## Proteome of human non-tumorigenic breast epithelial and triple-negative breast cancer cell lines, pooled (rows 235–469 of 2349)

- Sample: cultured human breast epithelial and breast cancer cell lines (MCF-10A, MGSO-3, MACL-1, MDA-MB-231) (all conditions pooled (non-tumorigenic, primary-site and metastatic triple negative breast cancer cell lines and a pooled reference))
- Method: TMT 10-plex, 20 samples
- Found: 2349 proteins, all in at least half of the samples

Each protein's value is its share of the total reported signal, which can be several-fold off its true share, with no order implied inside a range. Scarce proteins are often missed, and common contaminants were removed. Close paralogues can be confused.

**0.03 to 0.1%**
Gene name	Description
AARS1	Alanine--tRNA ligase, cytoplasmic
ABCB1	ATP-dependent translocase ABCB1
ACIN1	Apoptotic chromatin condensation inducer in the nucleus
ACLY	ATP-citrate synthase
AK2	Adenylate kinase 2, mitochondrial
ALYREF	THO complex subunit 4
AP2A1	AP-2 complex subunit alpha-1
AP2B1	AP-2 complex subunit beta
ARF1/ARF3	ADP-ribosylation factor 1
ARHGDIA	Rho GDP-dissociation inhibitor 1
ATP5F1C	ATP synthase F(1) complex subunit gamma, mitochondrial
ATP5PO	ATP synthase peripheral stalk subunit OSCP, mitochondrial
ATP6V1A	V-type proton ATPase catalytic subunit A
BCAP31	B-cell receptor-associated protein 31
BUB3	Mitotic checkpoint protein BUB3
C1QBP	Complement component 1 Q subcomponent-binding protein, mitochondrial
CAND1	Cullin-associated NEDD8-dissociated protein 1
CAP1	Adenylyl cyclase-associated protein 1
CAPG	Macrophage-capping protein
CAV1	Caveolin-1
CD44	CD44 antigen
CDC42	Cell division control protein 42 homolog
CDC5L	Cell division cycle 5-like protein
CLIC1	Chloride intracellular channel protein 1
COPB2	Coatomer subunit beta'
COX5A	Cytochrome c oxidase subunit 5A, mitochondrial
CS	Citrate synthase, mitochondrial
CTNNA1	Catenin alpha-1
CTTN	Src substrate cortactin
CYCS	Cytochrome c
DARS1	Aspartate--tRNA ligase, cytoplasmic
DCTN1	Dynactin subunit 1
DDB1	DNA damage-binding protein 1
DDOST	Dolichyl-diphosphooligosaccharide--protein glycosyltransferase 48 kDa subunit
DDX1	ATP-dependent RNA helicase DDX1
DDX17	Probable ATP-dependent RNA helicase DDX17
DDX18	ATP-dependent RNA helicase DDX18
DDX39B	Spliceosome RNA helicase DDX39B
DDX46	Probable ATP-dependent RNA helicase DDX46
DEK	Protein DEK
DHX15	ATP-dependent RNA helicase DHX15
DLAT	Dihydrolipoyllysine-residue acetyltransferase component of pyruvate dehydrogenase complex, mitochondrial
DLD	Dihydrolipoyl dehydrogenase, mitochondrial
DLST	Dihydrolipoyllysine-residue succinyltransferase component of 2-oxoglutarate dehydrogenase complex, mitochondrial
DNM2	Dynamin-2
DSP	Desmoplakin
EEF1B2	Elongation factor 1-beta
EEF1D	Elongation factor 1-delta
EIF2S1	Eukaryotic translation initiation factor 2 subunit 1
EIF2S2	Eukaryotic translation initiation factor 2 subunit 2
EIF2S3/EIF2S3B	Eukaryotic translation initiation factor 2 subunit 3
EIF3B	Eukaryotic translation initiation factor 3 subunit B
EIF3C/EIF3CL	Eukaryotic translation initiation factor 3 subunit C
EIF3D	Eukaryotic translation initiation factor 3 subunit D
EIF3E	Eukaryotic translation initiation factor 3 subunit E
EIF3H	Eukaryotic translation initiation factor 3 subunit H
EIF3L	Eukaryotic translation initiation factor 3 subunit L
EIF4A3	Eukaryotic initiation factor 4A-III
EIF4B	Eukaryotic translation initiation factor 4B
EIF4G2	Eukaryotic translation initiation factor 4 gamma 2
EIF5A	Eukaryotic translation initiation factor 5A-1
ELAVL1	ELAV-like protein 1
ERH	Enhancer of rudimentary homolog
ETFA	Electron transfer flavoprotein subunit alpha, mitochondrial
G6PD	Glucose-6-phosphate 1-dehydrogenase
GANAB	Neutral alpha-glucosidase AB
GCN1	Stalled ribosome sensor GCN1
GDI2	Rab GDP dissociation inhibitor beta
GLS	Glutaminase kidney isoform, mitochondrial
GPD2	Glycerol-3-phosphate dehydrogenase, mitochondrial
H1-0	Histone H1.0
H2AC7	Histone H2A type 1-D
HADHB	Trifunctional enzyme subunit beta, mitochondrial
HDGF	Hepatoma-derived growth factor
HMGB2	High mobility group protein B2
HNRNPA0	Heterogeneous nuclear ribonucleoprotein A0
HNRNPH3	Heterogeneous nuclear ribonucleoprotein H3
HNRNPR	Heterogeneous nuclear ribonucleoprotein R
HNRNPUL2	Heterogeneous nuclear ribonucleoprotein U-like protein 2
HSD17B4	Peroxisomal multifunctional enzyme type 2
HSPB1	Heat shock protein beta-1
HSPH1	Heat shock protein 105 kDa
IDH2	Isocitrate dehydrogenase [NADP], mitochondrial
IDH3A	Isocitrate dehydrogenase [NAD] subunit alpha, mitochondrial
IDH3B	Isocitrate dehydrogenase [NAD] subunit beta, mitochondrial
ILF2	Interleukin enhancer-binding factor 2
IMPDH2	Inosine-5'-monophosphate dehydrogenase 2
IPO5	Importin-5
ITGA3	Integrin alpha-3
ITGA6	Integrin alpha-6
ITGAV	Integrin alpha-V
JUP	Junction plakoglobin
KHDRBS1	KH domain-containing, RNA-binding, signal transduction-associated protein 1
LASP1	LIM and SH3 domain protein 1
LCP1	Plastin-2
LETM1	Mitochondrial proton/calcium exchanger protein
LGALS1	Galectin-1
LONP1	Lon protease homolog, mitochondrial
LUC7L2	Putative RNA-binding protein Luc7-like 2
MAP1B	Microtubule-associated protein 1B
MCM3	DNA replication licensing factor MCM3
MCM4	DNA replication licensing factor MCM4
MTA2	Metastasis-associated protein MTA2
MTHFD1	C-1-tetrahydrofolate synthase, cytoplasmic
MTHFD1L	Monofunctional C1-tetrahydrofolate synthase, mitochondrial
MYL12B/MYL12A	Myosin regulatory light chain 12B
MYL6	Myosin light polypeptide 6
NACA	Nascent polypeptide-associated complex subunit alpha, muscle-specific form
NAP1L1	Nucleosome assembly protein 1-like 1
NDUFS1	NADH-ubiquinone oxidoreductase 75 kDa subunit, mitochondrial
NOP56	Nucleolar protein 56
NUDC	Nuclear migration protein nudC
OAT	Ornithine aminotransferase, mitochondrial
PABPC4	Polyadenylate-binding protein 4
PARP1	Poly [ADP-ribose] polymerase 1
PCBP1	Poly(rC)-binding protein 1
PCNA	Proliferating cell nuclear antigen
PDHA1	Pyruvate dehydrogenase E1 component subunit alpha, somatic form, mitochondrial
PDHB	Pyruvate dehydrogenase E1 component subunit beta, mitochondrial
PNN	Pinin
POR	NADPH--cytochrome P450 reductase
PPP1R12A	Protein phosphatase 1 regulatory subunit 12A
PPP2R1A	Serine/threonine-protein phosphatase 2A 65 kDa regulatory subunit A alpha isoform
PRKCSH	Glucosidase 2 subunit beta
PRPF19	Pre-mRNA-processing factor 19
PRPF40A	Pre-mRNA-processing factor 40 homolog A
PSMA1	Proteasome subunit alpha type-1
PSMA2	Proteasome subunit alpha type-2
PSMA3	Proteasome subunit alpha type-3
PSMA5	Proteasome subunit alpha type-5
PSMA7	Proteasome subunit alpha type-7
PSMC2	26S proteasome regulatory subunit 7
PSMC3	26S proteasome regulatory subunit 6A
PSMC4	26S proteasome regulatory subunit 6B
PSMC5	26S proteasome regulatory subunit 8
PSMC6	26S proteasome regulatory subunit 10B
PSMD2	26S proteasome non-ATPase regulatory subunit 2
PSMD3	26S proteasome non-ATPase regulatory subunit 3
PTMA	Prothymosin alpha
PUF60	Poly(U)-binding-splicing factor PUF60
RAB11B/RAB11A	Ras-related protein Rab-11B
RAB14	Ras-related protein Rab-14
RAB2A	Ras-related protein Rab-2A
RAB5C	Ras-related protein Rab-5C
RAB6A	Ras-related protein Rab-6A
RAD23B	UV excision repair protein RAD23 homolog B
RAN	GTP-binding nuclear protein Ran
RARS1	Arginine--tRNA ligase, cytoplasmic
RBBP4	Histone-binding protein RBBP4
RBM3	RNA-binding protein 3
RBM39	RNA-binding protein 39
RCC2	Protein RCC2
RCN1	Reticulocalbin-1
RPL10	Large ribosomal subunit protein uL16
RPL11	Large ribosomal subunit protein uL5
RPL13	Large ribosomal subunit protein eL13
RPL13A	Large ribosomal subunit protein uL13
RPL15	Large ribosomal subunit protein eL15
RPL18	Large ribosomal subunit protein eL18
RPL21	Large ribosomal subunit protein eL21
RPL30	Large ribosomal subunit protein eL30
RPL34	Large ribosomal subunit protein eL34
RPL35	Large ribosomal subunit protein uL29
RPL35A	Large ribosomal subunit protein eL33
RPL8	Large ribosomal subunit protein uL2
RPL9	Large ribosomal subunit protein uL6
RPLP2	Large ribosomal subunit protein P2
RPS11	Small ribosomal subunit protein uS17
RPS14	Small ribosomal subunit protein uS11
RPS15A	Small ribosomal subunit protein uS8
RPS23	Small ribosomal subunit protein uS12
RPS24	Small ribosomal subunit protein eS24
RPS25	Small ribosomal subunit protein eS25
RTN4	Reticulon-4
RTRAF	RNA transcription, translation and transport factor protein
RUVBL1	RuvB-like 1
S100A10	Protein S100-A10
S100A11	Protein S100-A11
SAFB	Scaffold attachment factor B1
SCP2	Sterol carrier protein 2
SDHA	Succinate dehydrogenase [ubiquinone] flavoprotein subunit, mitochondrial
SEC61A1/SEC61A2	Protein transport protein Sec61 subunit alpha isoform 1
SEPTIN2	Septin-2
SEPTIN7	Septin-7
SEPTIN9	Septin-9
SERPINH1	Serpin H1
SET/SETSIP	Protein SET
SF3A1	Splicing factor 3A subunit 1
SLC25A11	Mitochondrial 2-oxoglutarate/malate carrier protein
SLC25A24	Mitochondrial adenyl nucleotide antiporter SLC25A24
SLC25A3	Solute carrier family 25 member 3
SLC3A2	Amino acid transporter heavy chain SLC3A2
SMARCA5	SWI/SNF-related matrix-associated actin-dependent regulator of chromatin subfamily A member 5
SMC1A	Structural maintenance of chromosomes protein 1A
SMC2	Structural maintenance of chromosomes protein 2
SMC3	Structural maintenance of chromosomes protein 3
SNRPB2	U2 small nuclear ribonucleoprotein B''
SNRPD2	Small nuclear ribonucleoprotein Sm D2
SOD2	Superoxide dismutase [Mn], mitochondrial
SRRM2	Serine/arginine repetitive matrix protein 2
SRRT	Serrate RNA effector molecule homolog
SRSF3	Serine/arginine-rich splicing factor 3
SRSF6	Serine/arginine-rich splicing factor 6
SRSF7	Serine/arginine-rich splicing factor 7
SSB	Lupus La protein
SSRP1	FACT complex subunit SSRP1
ST13/ST13P5/ST13P4	Hsc70-interacting protein
STMN1	Stathmin
STOML2	Stomatin-like protein 2, mitochondrial
STRAP	Serine-threonine kinase receptor-associated protein
STT3A	Dolichyl-diphosphooligosaccharide--protein glycosyltransferase subunit STT3A
SUCLG2	Succinate--CoA ligase [GDP-forming] subunit beta, mitochondrial
SUPT16H	FACT complex subunit SPT16
TARDBP	TAR DNA-binding protein 43
TARS1	Threonine--tRNA ligase 1, cytoplasmic
TFRC	Transferrin receptor protein 1
THRAP3	Thyroid hormone receptor-associated protein 3
TMED10	Transmembrane emp24 domain-containing protein 10
TMOD3	Tropomodulin-3
TOMM70	Mitochondrial import receptor subunit TOM70
TOP1	DNA topoisomerase 1
TOP2A	DNA topoisomerase 2-alpha
TPD52L2	Tumor protein D54
TPM3	Tropomyosin alpha-3 chain
TPT1	Translationally-controlled tumor protein
TRA2B	Transformer-2 protein homolog beta
TRIM29	Tripartite motif-containing protein 29
UBA1	Ubiquitin-like modifier-activating enzyme 1
UBAP2L	Ubiquitin-associated protein 2-like
UQCRC1	Cytochrome b-c1 complex subunit 1, mitochondrial
VAPA	Vesicle-associated membrane protein-associated protein A
VDAC3	Non-selective voltage-gated ion channel VDAC3
WDR1	WD repeat-containing protein 1
YBX1	Y-box-binding protein 1
YWHAG	14-3-3 protein gamma